**Plasmodium falciparum PF3D7_1338100 (26S proteasome regulatory subunit RPN3, putative)**

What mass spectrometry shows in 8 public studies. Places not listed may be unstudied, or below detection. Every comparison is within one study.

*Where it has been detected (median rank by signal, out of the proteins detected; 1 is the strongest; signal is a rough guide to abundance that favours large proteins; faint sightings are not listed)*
  gametocytes | #360 of 3300 (2 studies, 71 to 650)
  stage V gametocytes | #350 of 2300 (1 study)
  cultured cells | #440 of 3500 (3 studies, 300 to 620)
  asexual blood stage (Plasmodium falciparum with Homo sapiens) | #940 of 5900 (1 study)
  cultured cells (Plasmodium falciparum with Homo sapiens) | #1100 of 2500 (1 study)

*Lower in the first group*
  GID2 knockout vs wild type, in Plasmodium falciparum parasites in cultured human red blood cells, whole cell lysate: 1.5-fold (n=5)

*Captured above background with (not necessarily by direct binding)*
  PfSAMS-GFP-BirA pull-down vs wild-type NF54 control pull-down, in streptavidin pull-downs from schizont-stage Plasmodium falciparum NF54 parasites cultured in human erythrocytes: 2.3-fold (n=3)